PDS5A Sister chromatid cohesion protein PDS5 homolog A in Homo sapiens [Q29RF7] (entries 1 to 233 of 935)

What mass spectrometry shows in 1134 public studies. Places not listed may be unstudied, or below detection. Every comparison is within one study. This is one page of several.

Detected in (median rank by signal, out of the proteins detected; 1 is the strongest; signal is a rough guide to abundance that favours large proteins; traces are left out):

- OCI-Ly1 cells  rank 140 of 7900 (1 study)
- TEX cells  rank 150 of 6800 (1 study)
- osteosarcoma cells  rank 180 of 7100 (1 study)
- mammary xenograft tumor (Homo sapiens with Mus musculus)  rank 210 of 8100 (1 study)
- NCI-H929 cells  rank 240 of 8500 (1 study)
- NCI-H1568 cells  rank 240 of 7200 (1 study)
- cultured breast cell line  rank 260 of 6900 (1 study)
- MDA-MB-231-LM2 cells  rank 240 of 5600 (1 study)
- giant cell tumor of bone cells  rank 270 of 7000 (1 study)
- RC-K8 cells  rank 300 of 7800 (1 study)
- naive pluripotent stem cells  rank 220 of 4300 (1 study)
- JJN-3 cells  rank 320 of 8400 (1 study)
- cervical squamous cell carcinoma cells  rank 280 of 6300 (1 study)
- KBM-7 cells  rank 310 of 7500 (1 study)
- MEL202 R625G-DEG cells  rank 320 of 7900 (1 study)
- embryoid bodies  rank 320 of 7200 (1 study)
- LM2 cells  rank 320 of 7400 (1 study)
- GSC456 glioblastoma stem cells  rank 320 of 7000 (1 study)
- C-28/I2 cells  rank 230 of 3800 (1 study)
- D283 Med cells  rank 380 of 9600 (1 study)
- MOLT-4 cells  rank 300 of 5600 (2 studies, 290 to 310)
- Hep3B2.1-7 cells  rank 330 of 6600 (1 study)
- A549 cells (Homo sapiens with Simian adenovirus Y25 with Severe acute respiratory syndrome coronavirus 2)  rank 330 of 6400 (1 study)
- SNU-C5 cells (Homo sapiens with Escherichia coli)  rank 400 of 9100 (1 study)
- U1 cells (Homo sapiens with Human immunodeficiency virus 1)  rank 350 of 6400 (1 study)
- THP-1 macrophages (Homo sapiens with Vaccinia virus)  rank 380 of 7200 (1 study)
- NALM-6 cells  rank 420 of 8100 (1 study)
- fibroblasts (Homo sapiens with Human betaherpesvirus 5)  rank 390 of 6900 (1 study)
- SNU-C5 cells  rank 420 of 8000 (1 study)
- MCF7 and T47D cells  rank 420 of 7400 (1 study)
- ovarian clear cell carcinoma cells  rank 380 of 6100 (1 study)
- Ewing sarcoma xenograft tumors (Homo sapiens with Mus musculus)  rank 380 of 5600 (1 study)
- pleura  rank 380 of 5500 (1 study)
- HLE-B3 cells  rank 360 of 4600 (1 study)
- A549-hACE2 cells (Homo sapiens with Severe acute respiratory syndrome coronavirus 2)  rank 440 of 6700 (1 study)
- MAST109 cells  rank 500 of 8700 (1 study)
- 1BR3-hTERT cells  rank 460 of 7400 (1 study)
- EOL-1 cells  rank 420 of 5900 (1 study)
- Patu-T cells  rank 290 of 2800 (1 study)
- A549-hACE2 cells  rank 460 of 6700 (1 study)
- Mast97 cells  rank 540 of 8700 (1 study)
- KCNR cells  rank 560 of 8700 (1 study)
- T2 cells  rank 420 of 4700 (1 study)
- iPSC-derived neuronal cells  rank 540 of 7600 (1 study)
- iPSC-derived neural cells  rank 570 of 8300 (1 study)
- Panc 10.05 cells  rank 470 of 5500 (1 study)
- KM12L4a cells  rank 470 of 5600 (1 study)
- GP2d cells  rank 500 of 6200 (1 study)
- peripheral blood leukocytes  rank 400 of 4100 (1 study)
- brain endothelial cells  rank 590 of 8500 (1 study)
- CD34+ hematopoietic stem/progenitor cells  rank 550 of 7000 (1 study)
- naive T cells  rank 490 of 5400 (1 study)
- SNU-423 cells  rank 550 of 6600 (1 study)
- cancer cell lines  rank 570 of 6900 (2 studies, 520 to 620)
- HBLAK cells  rank 340 of 2400 (1 study)
- 293T cells (Homo sapiens with Severe acute respiratory syndrome coronavirus 2)  rank 600 of 7600 (1 study)
- OCI cells  rank 380 of 2900 (1 study)
- U937 cells  rank 530 of 5400 (6 studies, 160 to 1400)
- embryonic stem cells  rank 610 of 7100 (6 studies, 280 to 2100)
- JeKo-1 cells  rank 540 of 5500 (1 study)
- kidney endothelial cells  rank 680 of 8500 (1 study)
- SW480 and SW620 cells  rank 440 of 3700 (1 study)
- K029A cells  rank 600 of 6600 (1 study)
- stem cell-derived cerebral organoids  rank 550 of 5600 (1 study)
- SK-N-BE(2) cells (Homo sapiens with Human alphaherpesvirus 3)  rank 560 of 5600 (1 study)
- Mono-Mac-6 cells  rank 580 of 6000 (1 study)
- renal proximal tubular epithelial cells (Homo sapiens with BK polyomavirus)  rank 660 of 7500 (1 study)
- MM6 cells  rank 590 of 5900 (1 study)
- ML-2 cells  rank 580 of 5800 (1 study)
- renal proximal tubular epithelial cells  rank 690 of 7500 (1 study)
- urothelial cells  rank 690 of 7500 (1 study)
- T-ALL cells  rank 550 of 4800 (2 studies, 220 to 890)
- peripheral blood AML blasts  rank 590 of 5500 (1 study)
- HaCaT cells (Homo sapiens with Human alphaherpesvirus 1)  rank 610 of 5800 (1 study)
- placenta barrier model  rank 670 of 7000 (1 study)
- lung endothelial cells  rank 750 of 8500 (1 study)
- urothelial cells (Homo sapiens with BK polyomavirus)  rank 710 of 7500 (1 study)
- NCI-H660 cells  rank 790 of 9500 (1 study)
- tumor  rank 650 of 6200 (1 study)
- Flp-In T-REx 293 cells  rank 760 of 8300 (1 study)
- PL-21 cells  rank 630 of 5700 (1 study)
- CD34+ bone marrow cells  rank 530 of 4100 (1 study)
- Kasumi-1 cells  rank 560 of 4500 (3 studies, 340 to 720)
- N/TERT-1 keratinocytes  rank 700 of 6900 (1 study)
- P12-ICHIKAWA cells  rank 490 of 3300 (1 study)
- PLB-985 cells  rank 650 of 5900 (1 study)
- A549 cells (Homo sapiens with Human adenovirus C serotype 5)  rank 640 of 5600 (1 study)
- OCI-AML5 cells  rank 660 of 5900 (1 study)
- KARPAS-45 cells  rank 500 of 3400 (1 study)
- HCCLM3 cells  rank 660 of 5800 (1 study)
- memory T cells  rank 640 of 5500 (1 study)
- LS180 cells  rank 910 of 11000 (1 study)
- thymus  rank 490 of 3100 (1 study)
- HPB-ALL cells  rank 500 of 3200 (1 study)
- PEER cells  rank 520 of 3400 (1 study)
- Huh7 cells (Homo sapiens with MERS coronavirus)  rank 740 of 6900 (1 study)
- peripheral blood leukemia cells  rank 680 of 5600 (3 studies, 570 to 680)
- KG-1a cells  rank 700 of 6000 (1 study)
- peripheral blood mononuclear cells  rank 700 of 5900 (5 studies, 560 to 2200)
- NB4 cells  rank 640 of 4900 (2 studies, 430 to 840)
- SU.86.86 cells  rank 820 of 7900 (1 study)
- HD-MB03 cells  rank 610 of 4300 (2 studies, 550 to 660)
- ME-1 cells  rank 700 of 5800 (1 study)
- osteoblasts  rank 780 of 7100 (1 study)
- HL-60 cells  rank 680 of 5400 (5 studies, 340 to 1400)
- RS4;11 cells  rank 720 of 5800 (1 study)
- WaGa cells (Homo sapiens with Merkel cell polyomavirus)  rank 610 of 4200 (1 study)
- LS1034 cells  rank 840 of 7900 (1 study)
- SKM-1 cells  rank 730 of 6000 (1 study)
- TIG-3 cells  rank 770 of 6700 (1 study)
- HSB-2 cells  rank 550 of 3300 (1 study)
- acute myeloid leukemia cells  rank 620 of 4300 (1 study)
- PeTa cells  rank 580 of 3700 (1 study)
- gastric cancer cell lines  rank 830 of 7500 (1 study)
- THP-1 cells (Homo sapiens with Semliki Forest virus)  rank 680 of 4900 (1 study)
- SET-2 cells  rank 760 of 5900 (1 study)
- liver endothelial cells  rank 900 of 8400 (1 study)
- SW1710 cells  rank 500 of 2500 (1 study)
- cardiac endothelial cells  rank 910 of 8400 (1 study)
- CCRF-CEM cells  rank 600 of 3600 (1 study)
- induced regulatory T cells  rank 590 of 3500 (1 study)
- MOLT-16 cells  rank 580 of 3400 (1 study)
- CD4+CCR6+ T cells  rank 710 of 5000 (1 study)
- Huh7 cells (Homo sapiens with SARS coronavirus)  rank 820 of 6500 (1 study)
- MDA-MB-468 cells  rank 770 of 5600 (5 studies, 170 to 2000)
- OCI-AML3 cells  rank 680 of 4300 (3 studies, 610 to 1400)
- CHME3 cells  rank 640 of 3800 (1 study)
- SIG-M5 cells  rank 800 of 5800 (1 study)
- 1321N1 cells  rank 1100 of 11000 (1 study)
- A673 cells  rank 810 of 5900 (2 studies, 460 to 1200)
- UT-7 cells  rank 810 of 5900 (1 study)
- OCI-AML2 cells  rank 770 of 5200 (2 studies, 710 to 820)
- KM12 cells  rank 790 of 5500 (2 studies, 310 to 1300)
- PNT1A cells  rank 780 of 5300 (1 study)
- lymphoblastoid cells  rank 640 of 3600 (2 studies, 500 to 790)
- SEM cells  rank 980 of 8100 (1 study)
- activated CD4+ T cells  rank 640 of 3400 (1 study)
- VM-Cub-1 cells  rank 530 of 2400 (1 study)
- HEL92.1.7 cells  rank 840 of 5800 (1 study)
- neuroblastoma cells  rank 570 of 2700 (2 studies, 460 to 680)
- ERα-CALUX cells  rank 760 of 4700 (1 study)
- foreskin fibroblasts  rank 940 of 7200 (1 study)
- RERF-LC-KJ cells  rank 630 of 3300 (1 study)
- SKOV3-IP1 cells  rank 880 of 6300 (1 study)
- ALL-SIL cells  rank 640 of 3300 (1 study)
- 451Lu cells  rank 700 of 4000 (1 study)
- bladder cancer cell lines  rank 780 of 4900 (1 study)
- HFFF-TERT fibroblasts (Homo sapiens with Human betaherpesvirus 5)  rank 940 of 7000 (2 studies, 690 to 1200)
- blood outgrowth endothelial cells  rank 1000 of 8300 (1 study)
- T-REx-293 cells  rank 950 of 7100 (2 studies, 900 to 1000)
- HK-2 cells (Homo sapiens with Severe acute respiratory syndrome coronavirus 2)  rank 740 of 4300 (1 study)
- HAP1 cells  rank 950 of 7000 (12 studies, middle half 380 to 1500)
- Burkitt lymphoma tumor  rank 790 of 4900 (1 study)
- glioma stem cells  rank 960 of 7000 (3 studies, 740 to 1700)
- LOUCY cells  rank 690 of 3600 (1 study)
- B-ALL cells  rank 490 of 1800 (1 study)
- Caco-2 cells (Homo sapiens with Severe acute respiratory syndrome coronavirus 2)  rank 820 of 5100 (4 studies, 460 to 1200)
- OMM2.3 cells  rank 660 of 3300 (1 study)
- SF188 cells  rank 610 of 2800 (1 study)
- SUIT-2.028 cells  rank 490 of 1700 (1 study)
- COR-L24 cells  rank 1100 of 8500 (1 study)
- Merkel cell carcinoma xenograft tumor (Homo sapiens with Mus musculus)  rank 1200 of 11000 (1 study)
- LM3 cells  rank 870 of 5300 (1 study)
- PSN1 cells  rank 1100 of 8900 (1 study)
- MKL-1 cells (Homo sapiens with Merkel cell polyomavirus)  rank 750 of 3900 (1 study)
- MFM223 and MDA-MB-231 cells  rank 1000 of 6900 (1 study)
- SK-N-BE(2) cells  rank 980 of 6600 (2 studies, 510 to 1400)
- SCC13 cells  rank 800 of 4400 (1 study)
- HCT116 cells  rank 890 of 5400 (32 studies, middle half 670 to 1100)
- HFFF2 cells (Homo sapiens with Human betaherpesvirus 5)  rank 1000 of 6800 (1 study)
- GAMG cells  rank 1000 of 7000 (2 studies, 800 to 1300)
- U2OS cells  rank 850 of 4800 (20 studies, middle half 680 to 1400)
- T24 cells  rank 930 of 5700 (3 studies, 570 to 2300)
- HFFF2 cells  rank 1000 of 6700 (1 study)
- 293T cells  rank 910 of 5400 (2 studies, 610 to 1200)
- TT cells  rank 1100 of 8100 (1 study)
- iPSC-derived cardiac cells  rank 1000 of 6800 (1 study)
- cultured cancer cells  rank 1200 of 8300 (1 study)
- Jurkat cells  rank 950 of 5600 (19 studies, middle half 680 to 1400)
- SD-1 cells  rank 960 of 5700 (1 study)
- HFFF-TERT fibroblasts (Homo sapiens with Vaccinia virus)  rank 1100 of 6900 (2 studies, 740 to 1400)
- LNCaP AI cells  rank 1000 of 6700 (1 study)
- KYSE-270 cells  rank 1200 of 8300 (1 study)
- HMy2.C1R cells  rank 1100 of 7700 (1 study)
- RKO cells  rank 930 of 5200 (9 studies, middle half 680 to 1100)
- NB1 cells  rank 1200 of 8300 (2 studies, 270 to 2100)
- VCaP cells  rank 1000 of 6300 (2 studies, 410 to 1600)
- OECM-1 cells  rank 1100 of 6700 (1 study)
- conventional CD4+ T cells  rank 710 of 3000 (1 study)
- pancreatic cancer cells  rank 1000 of 6300 (3 studies, 710 to 1500)
- tumor pericytes  rank 980 of 5600 (1 study)
- brain organoids (Homo sapiens with Oropouche virus)  rank 950 of 5200 (1 study)
- HEK293T cells (Homo sapiens with Severe acute respiratory syndrome coronavirus 2)  rank 950 of 5200 (1 study)
- HFFF-TERT fibroblasts  rank 1100 of 6900 (2 studies, 750 to 1400)
- urothelial tumoroids  rank 820 of 3800 (1 study)
- AML cells  rank 1000 of 5800 (4 studies, 270 to 1600)
- 92-1 cells  rank 720 of 2900 (1 study)
- A549 cells (Homo sapiens with Influenza A virus)  rank 1100 of 7100 (4 studies, 740 to 2200)
- kidney tubular epithelial cells  rank 1300 of 9200 (1 study)
- AML blasts  rank 1000 of 5800 (2 studies, 540 to 1500)
- regulatory T cells  rank 750 of 3100 (1 study)
- SW480 cells  rank 1100 of 6500 (9 studies, middle half 990 to 2200)
- LX-2 cells  rank 1200 of 7300 (2 studies, 930 to 1400)
- mobilized peripheral blood CD34+ cells  rank 1300 of 8300 (1 study)
- PEO1 cells  rank 1100 of 6300 (1 study)
- OVCAR-8 cells  rank 1100 of 6300 (2 studies, 850 to 1400)
- CD3+ T cells  rank 790 of 3100 (1 study)
- skin-derived mast cells  rank 920 of 4100 (1 study)
- endothelial cells  rank 950 of 4300 (1 study)
- CD4+ T cells  rank 1000 of 5200 (4 studies, 560 to 1300)
- Expi293F cells  rank 850 of 3400 (1 study)
- SW620 cells  rank 1000 of 5000 (6 studies, 570 to 1600)
- Ishikawa cells  rank 1100 of 5400 (2 studies, 610 to 1500)
- trophectoderm-like cells  rank 1400 of 8600 (1 study)
- KG-1 cells  rank 1200 of 6000 (1 study)
- Ewing sarcoma cells  rank 1300 of 7300 (1 study)
- 22Rv1 cells  rank 1100 of 5100 (9 studies, middle half 640 to 1200)
- induced pluripotent stem cells  rank 1300 of 7300 (18 studies, middle half 840 to 1700)
- UPMM3 cells  rank 850 of 3200 (1 study)
- HFFF-TERT fibroblasts (Homo sapiens with human cytomegalovirus)  rank 1100 of 5800 (1 study)
- dermal microvascular endothelial cells  rank 1200 of 6700 (2 studies, 530 to 1900)
- A549 cells (Homo sapiens with Influenza B virus)  rank 1100 of 5300 (1 study)
- MOLM-13 cells  rank 1100 of 4800 (4 studies, 670 to 1800)
- SUP-T1 cells  rank 790 of 2700 (2 studies, 450 to 1100)
- medulloblastoma  rank 1300 of 7700 (2 studies, 1100 to 1600)
- SaOS-2 cells  rank 1100 of 5400 (2 studies, 790 to 1500)
- CD8+ CAR-T cells  rank 1200 of 6400 (1 study)
- MCF7-TR cells  rank 550 of 1300 (1 study)
- MV4-11 cells  rank 1200 of 6300 (6 studies, 580 to 1800)
- fibroblasts  rank 1300 of 7300 (3 studies, 900 to 1400)
- A-498 cells  rank 1100 of 5300 (2 studies, 620 to 1700)
- neural progenitor cells  rank 1300 of 7300 (3 studies, 1100 to 1700)
- leukemic stem/progenitor cells  rank 1400 of 7800 (1 study)